== Mus musculus Pre-mRNA-splicing factor RBM22 (Rbm22) ==

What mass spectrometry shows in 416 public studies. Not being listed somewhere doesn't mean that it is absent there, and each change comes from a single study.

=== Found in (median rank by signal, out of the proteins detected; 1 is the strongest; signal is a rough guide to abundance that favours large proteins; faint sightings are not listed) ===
- E0771 cells  no. 500 of 6000 (1 study)
- Th17 cells  no. 710 of 6000 (1 study)
- MH22a cells  no. 820 of 6300 (1 study)
- intestinal crypts  no. 690 of 4100 (1 study)
- naive CD4+ T cells  no. 800 of 3800 (3 studies, 390 to 1800)
- CD4+ T cells  no. 1100 of 6600 (8 studies, middle half 780 to 1500)
- colon epithelium (Mus musculus with Citrobacter rodentium)  no. 1100 of 6300 (1 study)
- T cells  no. 980 of 5100 (4 studies, 830 to 1200)
- activated CD4+ T cells  no. 970 of 4600 (2 studies, 630 to 1300)
- lymph node T cells  no. 1200 of 7000 (1 study)
- orthotopic ovarian tumor  no. 460 of 930 (1 study)
- neocortex  no. 1100 of 5100 (1 study)
- posterior presomitic mesoderm  no. 1300 of 7400 (1 study)
- forebrain excitatory neurons  no. 1100 of 4700 (1 study)
- anterior presomitic mesoderm  no. 1400 of 7500 (1 study)
- leukemia stem cells  no. 1300 of 6100 (2 studies, 1200 to 1400)
- spermatogonia  no. 1300 of 5900 (2 studies, 1100 to 1400)
- somites  no. 1500 of 7500 (1 study)
- blood myeloid cells  no. 1300 of 6000 (1 study)
- spermatocytes  no. 1500 of 7000 (1 study)
- kidney medullary cells  no. 1100 of 4200 (1 study)
- thymus  no. 1600 of 7800 (3 studies, 1600 to 2000)
- head  no. 1400 of 5800 (1 study)
- LLC cells  no. 1400 of 5500 (1 study)
- CD8+ T cells  no. 1500 of 6500 (14 studies, middle half 1400 to 1700)
- spleen B cells  no. 1400 of 5900 (2 studies)
- retinal progenitor cells  no. 1300 of 4700 (1 study)
- naive CD8+ T cells  no. 1300 of 4700 (2 studies, 1200 to 1400)
- activated B cells  no. 1700 of 7800 (2 studies, 1600 to 1700)
- GT1-7 cells  no. 1200 of 4200 (1 study)
- mIMCD-3 cells  no. 1400 of 5100 (2 studies, 1100 to 1600)
- bone marrow pro/pre-B cells  no. 1200 of 4200 (1 study)
- preMegE bone marrow progenitors  no. 1300 of 4200 (1 study)
- neural progenitor cells  no. 1400 of 4600 (2 studies, 1200 to 1500)
- preCFU-E bone marrow progenitors  no. 1300 of 4400 (1 study)
- B16 cells  no. 1500 of 5600 (1 study)
- Neuro-2a cells  no. 1700 of 6900 (3 studies, 1700 to 2100)
- lung neutrophils  no. 1300 of 4000 (2 studies, 1300 to 1400)
- NSC-34 cells  no. 1700 of 6300 (1 study)
- B cells  no. 1700 of 6000 (3 studies, 1200 to 2900)
- spinal cord stem cell cultures  no. 1500 of 4900 (1 study)
- blood basophils  no. 1300 of 3700 (1 study)
- embryo  no. 1600 of 5700 (1 study)
- cortical neurons (Mus musculus with West Nile virus)  no. 1500 of 4800 (1 study)
- liver sinusoidal endothelial cells  no. 1800 of 6500 (1 study)
- neuroblastoma tumor  no. 2000 of 8200 (2 studies, 1800 to 2200)
- marginal zone B cells  no. 1600 of 4900 (1 study)
- splenic marginal zone B cells  no. 1600 of 4900 (1 study)
- MIN6 cells  no. 2000 of 8300 (1 study)
- embryo head  no. 1900 of 7400 (1 study)
- neural retina  no. 1800 of 6200 (2 studies, 1700 to 1900)
- MutuDC cells  no. 1800 of 6400 (1 study)
- B16-F10 cells  no. 1900 of 7400 (1 study)
- blood progenitor cells  no. 2100 of 8300 (1 study)
- hematopoietic progenitor cells  no. 1900 of 6600 (1 study)
- cytotoxic T cells  no. 1900 of 6600 (5 studies, 1600 to 2500)
- N9 microglia  no. 1800 of 6300 (1 study)
- CGR8 cells  no. 1800 of 6000 (1 study)
- primary myoblasts  no. 1700 of 5000 (2 studies, 1400 to 1900)
- activated splenocytes  no. 1700 of 5000 (1 study)
- lung adenocarcinoma cells  no. 1800 of 5500 (1 study)
- small cell lung cancer cells  no. 1900 of 5700 (1 study)
- Th2 cells  no. 2100 of 7200 (2 studies, 1800 to 2300)
- spleen  no. 2000 of 6600 (11 studies, middle half 1800 to 2500)
- Pfa1 cells  no. 1600 of 4100 (1 study)
- pancreatic epithelial cells  no. 1800 of 5400 (1 study)
- induced regulatory T cells  no. 1500 of 3800 (1 study)
- J774A.1 cells  no. 1900 of 5900 (1 study)
- pre-B cells  no. 1400 of 3000 (2 studies, 950 to 1800)
- Hoxb8-FL cells  no. 1300 of 2600 (1 study)
- round spermatids  no. 2000 of 6100 (2 studies, 1400 to 2700)
- natural killer cells  no. 1700 of 4600 (2 studies, 1600 to 1900)
- fibroblasts  no. 2100 of 6400 (2 studies, 2000 to 2100)
- intestinal epithelial cells  no. 2200 of 7300 (1 study)
- muscle-tendon junction  no. 1500 of 3400 (1 study)
- paw skin  no. 2200 of 6900 (2 studies)
- spleen T cells  no. 1500 of 3300 (1 study)
- ovary  no. 2200 of 6900 (2 studies, 2000 to 2400)
- cancer-associated fibroblasts  no. 2000 of 5500 (1 study)
- mammary tumor cells  no. 1400 of 2700 (1 study)
- embryonic fibroblasts  no. 2100 of 5900 (22 studies, middle half 1700 to 2700)
- CLU177 cells  no. 1700 of 4100 (1 study)
- BMA3.1A7 cells  no. 2000 of 5500 (1 study)
- γδT17 cells  no. 2100 of 6100 (1 study)
- bone marrow monocytes  no. 1800 of 4100 (1 study)
- tail tendon  no. 1400 of 2300 (1 study)
- cortical GFP-negative cells  no. 1800 of 3900 (2 studies, 1600 to 1900)
- retina  no. 2100 of 5300 (8 studies, middle half 1700 to 2800)
- NIH-3T3 cells  no. 2100 of 5300 (6 studies, 900 to 2700)
- embryonic stem cells  no. 2100 of 5000 (23 studies, middle half 1800 to 2600)
- glomeruli  no. 2900 of 9700 (1 study)
- pluripotent stem cells  no. 2500 of 7000 (1 study)
- microglia  no. 2400 of 6300 (7 studies, 1400 to 3100)
- inhibitory forebrain neurons  no. 1800 of 3800 (1 study)
- immortalized bone marrow-derived macrophages  no. 2000 of 4400 (5 studies, 1200 to 2600)
- colon (Mus musculus with Citrobacter rodentium)  no. 2100 of 4700 (1 study)
- Ba/F3 cells  no. 2000 of 4300 (2 studies, 1700 to 2300)
- MEF cells  no. 2200 of 5100 (1 study)
- RAW264.7 cells  no. 2200 of 5300 (3 studies, 720 to 2800)
- gastruloids  no. 2200 of 5000 (1 study)
- cerebellum  no. 2500 of 6600 (5 studies, 2100 to 4100)
- Paneth cells  no. 2100 of 4600 (1 study)
- Paneth cells (Mus musculus with Salmonella enterica)  no. 2100 of 4600 (1 study)
- T-cell blasts  no. 2000 of 4100 (1 study)
- glomerular endothelial cells  no. 2000 of 4000 (1 study)
- colon epithelial cells  no. 2300 of 5800 (4 studies, 1900 to 2700)
- AML12 cells  no. 2400 of 5800 (2 studies, 1900 to 2800)
- cortical neurons  no. 2400 of 5800 (6 studies, 1300 to 3100)
- hepatoma cells  no. 2900 of 8600 (1 study)
- ML-1 cells  no. 2600 of 7000 (1 study)
- muscle stem cells  no. 2400 of 5900 (2 studies, 1900 to 3000)
- gastric epithelial cells  no. 2100 of 4400 (1 study)
- iKras PDAC cells  no. 2300 of 5100 (1 study)
- cortical astrocytes  no. 2600 of 6500 (1 study)
- bone marrow neutrophils  no. 2000 of 4000 (3 studies, 1600 to 2100)
- glomerulus  no. 2500 of 6100 (3 studies, 1500 to 3700)
- peritoneal exudate cells  no. 2200 of 4700 (1 study)
- neural stem cells  no. 2000 of 4000 (3 studies, 2000 to 2200)
- testis  no. 2600 of 6600 (6 studies, 1100 to 4200)
- lung fibroblasts  no. 2700 of 7100 (1 study)
- BV-2 cells  no. 2600 of 6200 (3 studies, 1700 to 3100)
- macrophages  no. 2400 of 5500 (2 studies, 2300 to 2500)
- bone marrow-derived macrophages  no. 2500 of 6100 (9 studies, middle half 2400 to 2600)
- LM3 cells  no. 2500 of 5800 (1 study)
- IMG microglial cells  no. 2900 of 7700 (2 studies, 2700 to 3100)
- Hepa 1-6 cells  no. 2600 of 6100 (2 studies, 1800 to 3400)
- jejunum  no. 2500 of 5400 (3 studies, 2200 to 3300)
- brainstem  no. 1900 of 3300 (1 study)
- dentate gyrus granule cell layer  no. 2100 of 3700 (1 study)
- lung  no. 2700 of 6300 (14 studies, middle half 2500 to 3500)
- soleus muscle  no. 2300 of 4800 (1 study)
- pancreatic islets  no. 3100 of 8400 (3 studies, 2300 to 4000)
- cardiac outflow tract  no. 2700 of 6200 (1 study)
- splenic red pulp macrophages  no. 2800 of 6400 (1 study)
- mast cells  no. 2800 of 6600 (1 study)
- colon  no. 3200 of 8200 (4 studies, 2200 to 4000)
- hepatocytes  no. 3000 of 7100 (2 studies, 2800 to 3100)
- immortalized macrophages  no. 2500 of 4900 (1 study)
- large intestine  no. 3000 of 7300 (1 study)
- sublingual gland  no. 2200 of 3900 (1 study)
- pancreatic cancer cells  no. 3000 of 7100 (1 study)
- lineage-negative bone marrow cells  no. 2300 of 4000 (1 study)
- podocytes  no. 3100 of 7400 (1 study)
- spinal cord macrophages  no. 3400 of 8400 (1 study)
- alveolar type 2 cells  no. 2300 of 3700 (1 study)
- heart  no. 2500 of 4400 (6 studies, 1900 to 3800)
- AML cells  no. 2800 of 5600 (1 study)
- tenocytes  no. 2900 of 6200 (1 study)
- bEnd.3 cells  no. 2800 of 5600 (1 study)
- forebrain  no. 3200 of 7600 (1 study)
- embryonic cerebral cortex  no. 2900 of 6200 (2 studies, 2600 to 3300)
- bone marrow inflammatory monocytes  no. 3100 of 6700 (1 study)
- Hoxb8 progenitor cells  no. 2700 of 4800 (1 study)
- small intestine epithelium  no. 2500 of 4200 (2 studies, 2400 to 2700)
- skin fibroblasts  no. 2800 of 5400 (1 study)
- peritoneal macrophages  no. 3200 of 6800 (1 study)
- thoracic aorta  no. 3500 of 7900 (1 study)
- lung tumor  no. 2800 of 5000 (2 studies, 1900 to 3700)
- cerebral cortex  no. 3200 of 6600 (5 studies, 1300 to 4300)
- osteoclasts  no. 2300 of 3500 (1 study)
- kidney glomerulus  no. 3700 of 8800 (1 study)
- diaphragm  no. 3100 of 6100 (1 study)
- peritoneal mast cells  no. 2700 of 4700 (1 study)
- liver  no. 3100 of 6000 (33 studies, middle half 2600 to 3900)
- mesangial cells  no. 2400 of 3500 (1 study)
- bone marrow  no. 3500 of 7600 (2 studies, 2600 to 4500)
- ileum  no. 3200 of 6100 (1 study)
- distal colon  no. 3100 of 6000 (1 study)
- striatum  no. 3600 of 7800 (3 studies, 3400 to 4600)
- hypothalamus  no. 3400 of 7100 (3 studies, 3300 to 4800)
- brain  no. 3500 of 7400 (13 studies, middle half 2600 to 4000)
- proximal colon  no. 3200 of 5900 (1 study)
- pancreatic cancer organoids  no. 3000 of 5100 (1 study)
- prefrontal cortex  no. 3000 of 5100 (3 studies, 2400 to 3900)
- liver endothelial cells  no. 2700 of 4100 (1 study)
- small intestine  no. 3200 of 6000 (2 studies, 2200 to 4300)
- primary neurons  no. 4000 of 9200 (1 study)
- stomach  no. 3700 of 7700 (3 studies, 3600 to 3900)
- brain endothelial cells  no. 3400 of 6400 (2 studies, 2600 to 4100)
- intestinal organoids  no. 3100 of 5300 (2 studies, 2800 to 3400)
- visceral adipose tissue  no. 3400 of 6300 (2 studies, 1900 to 4900)
- thalamus  no. 4000 of 8800 (1 study)
- subcutaneous adipose tissue  no. 3400 of 6200 (2 studies, 1900 to 4800)
- submandibular gland  no. 2700 of 3900 (1 study)
- kidney  no. 3500 of 6600 (9 studies, middle half 3300 to 4000)
- cardiomyocytes  no. 3300 of 5800 (2 studies, 2900 to 3600)
- preosteoclasts  no. 3200 of 5600 (1 study)
- kidney tubules  no. 3400 of 6100 (2 studies, 3100 to 3800)
- astrocytes  no. 3600 of 6800 (2 studies, 2700 to 4500)
- mini-oocytes  no. 3400 of 6000 (1 study)
- forearm bone  no. 3500 of 6400 (1 study)
- pericytes  no. 3100 of 5000 (1 study)
- C2C12 cells  no. 3500 of 6100 (2 studies, 3000 to 3900)
- sciatic nerve  no. 3800 of 7100 (2 studies, 3300 to 4200)
- spinal cord neural stem cells  no. 3300 of 5400 (1 study)
- hippocampus  no. 3400 of 5600 (8 studies, middle half 3100 to 3600)
- liver-recruited macrophages  no. 3100 of 4600 (1 study)
- heart left ventricle  no. 3300 of 5100 (1 study)
- blastocyst  no. 3100 of 4400 (3 studies, 2600 to 3300)
- cultured microglia  no. 3900 of 7000 (1 study)
- gonadal adipose tissue  no. 3700 of 6400 (1 study)
- pancreas  no. 4000 of 7400 (2 studies, 3700 to 4300)
- calvarial osteoblasts  no. 3300 of 4800 (1 study)
- spinal cord  no. 4000 of 6900 (1 study)
- dorsal root ganglion  no. 4500 of 8800 (2 studies, 3800 to 5100)
- hippocampal graft (Homo sapiens with Mus musculus)  no. 4200 of 7600 (1 study)
- brown adipose tissue  no. 3900 of 6300 (2 studies, 3200 to 4600)
- pelvis  no. 3900 of 6100 (1 study)
- intestine  no. 4500 of 7800 (2 studies, 4300 to 4600)
- femur  no. 4100 of 6200 (1 study)
- gonadal white adipocytes  no. 4500 of 7600 (1 study)
- subcutaneous white adipose tissue  no. 4400 of 7100 (2 studies, 3800 to 4900)
- adipose tissue  no. 4400 of 6500 (1 study)
- hippocampal neurons  no. 4800 of 7300 (2 studies, 4200 to 5300)
- skeletal muscle  no. 4500 of 6500 (3 studies, 2200 to 5000)

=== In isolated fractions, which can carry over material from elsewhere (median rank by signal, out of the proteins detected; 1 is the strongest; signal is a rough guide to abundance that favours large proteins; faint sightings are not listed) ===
- retina photoreceptor segments, photoreceptor segments  no. 86 of 3000 (1 study)
- RAW264.7 cells, phagosomes  no. 200 of 2800 (1 study)
- forebrain excitatory neurons, nucleus  no. 200 of 2100 (1 study)
- pluripotent stem cells, chromatin  no. 450 of 5600 (1 study)
- liver, pericentric heterochromatin  no. 320 of 2100 (1 study)
- iKras PDAC cells, RNA-bound proteins (OOPS interface)  no. 410 of 2200 (1 study)
- liver, nucleus  no. 490 of 2800 (1 study)
- brain, pericentric heterochromatin  no. 570 of 2800 (1 study)
- brain, nucleus  no. 640 of 3100 (1 study)
- embryonic fibroblasts, chromatin gradient fraction 2  no. 510 of 1900 (1 study)
- pachytene/diplotene/diakinesis spermatocytes, chromatin  no. 530 of 2000 (1 study)
- embryonic stem cells, chromatin  no. 690 of 3400 (6 studies, 230 to 1100)
- retina outer nuclear layer, outer nuclear layer  no. 670 of 3200 (1 study)
- embryonic stem cells, nucleus  no. 1000 of 6700 (1 study)
- early differentiated embryonic stem cells, chromatin  no. 820 of 4200 (1 study)
- epiblast stem cells, chromatin  no. 880 of 4000 (1 study)
- embryonic stem cells, nuclear extract  no. 1000 of 3800 (1 study)
- brain microvessels, microvascular fragments  no. 1600 of 9100 (1 study)

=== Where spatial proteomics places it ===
- nucleus, non-chromatin  E14TG2a cells
- nucleus  liver

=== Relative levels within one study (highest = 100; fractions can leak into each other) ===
- microglia 100, BV-2 cells 25, cultured microglia 12
- small intestine 100, bone marrow 81, spleen 78, large intestine 69, down to stomach 46
- paw skin 100, dorsal root ganglion 49, dorsal spinal cord 36, sciatic nerve 23
- fractions of neural stem cells: nucleus 100, whole 24, cytosol 16

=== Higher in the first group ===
- blastocyst vs full-grown oocyte — blastocysts from C57BL/6J female x PWK/PhJ male mice, cultured in vitro from 8-cell embryos vs full-grown oocytes of C57BL/6J female mice — quantified only in Blastocyst (n=2)
- LPS (10 ng/ml, 24 h) vs untreated — bone marrow-derived macrophages differentiated in vitro with M-CSF from C57BL/6J mice — 1.6-fold (n=4)
- DSS colitis day 80 vs healthy — decellularized extracellular matrix of colon from mice — 1.6-fold (n=5)
- 96 h vs 0 h — mouse embryonic stem cell-derived gastruloids — 1.5-fold (n=3)
- postnatal day 30 vs postnatal day 1, wild type — whole lenses of postnatal day 30 C57BL/6J mice vs whole lenses of postnatal day 1 C57BL/6J mice — 2.1-fold (n=3)

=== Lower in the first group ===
- anti-IgM + IL-4 (40 h) vs naive — B cells purified from lymph nodes of adult C57BL/6 mice — 1.6-fold (n=3)
- 4 weeks vs 1 week of age — brain of C57BL/6J mice — 1.5-fold (n=9)
- 24 h starvation vs untreated — cultured Kras-driven mouse cancer cells (PMXS vector control line) — 1.4-fold (n=3)
- 2iL to serum/LIF for 3 days vs 2iL — mouse E14Tg2a embryonic stem cells — 1.8-fold (n=3)
- Pam3CSK4 priming then transfected Kdo2-lipid A vs untreated — immortalized bone-marrow-derived macrophages from mice — 1.5-fold (n=3)
- high-fat diet-induced obesity vs chow-fed control — inguinal white adipose tissue of adult male C57BL/6J mice — 2.3-fold (n=5)
- 4 weeks vs 1 week of age — kidney of C57BL/6J mice — 1.9-fold (n=10)
- IgE and IL-4 vs untreated — cultured primary mouse mast cells — 1.6-fold (n=4)
- IgE, IL-4 and IL-33 vs untreated — cultured primary mouse mast cells — 1.6-fold (n=4)
- IFN-γ activation vs resting — phagosomes isolated from RAW264.7 mouse macrophages — 1.7-fold (n=3)

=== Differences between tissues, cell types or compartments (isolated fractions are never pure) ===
- brain capillary fraction vs whole brain lysate — Mus musculus — 2-fold higher (n=4)
- isolated brain endothelial cells vs full brain tissue — Mus musculus — 4.9-fold higher (n=4)
- cerebellum vs frontal cortex — Mus musculus — 1.6-fold higher (n=8)
- dentate gyrus granule cells vs CA pyramidal cells — Mus musculus — 2.5-fold higher (n=2)
- lung vs liver, ZT7 — Mus musculus nuclear extract — 1.8-fold lower (n=3)
- mesangial cells vs endothelial cells — Mus musculus — 1.7-fold lower (n=5)
- nucleus vs whole cell input — mouse neural stem cells — 4.2-fold higher (n=4)
- nucleus vs cytosol — mouse neural stem cells — 6-fold higher (n=4)
- podocytes vs endothelial cells — Mus musculus — 1.9-fold lower (n=5)
- outer nuclear layer vs photoreceptor segments, in control mice — Mus musculus — 11-fold lower (n=6)
- TIS vs parental cell lysate — Mus musculus T-cell blasts — 3.4-fold lower (n=3)
- exosomes vs parental cell lysate — Mus musculus T-cell blasts — quantified only in CD8 T cells (n=3)

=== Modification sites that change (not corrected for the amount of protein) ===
- S142 phosphorylation (Q8BHS3): etoposide (0.5 µM, 4 h) vs untreated — mouse embryonic stem cells grown in SILAC medium — 1.7-fold higher (n=2)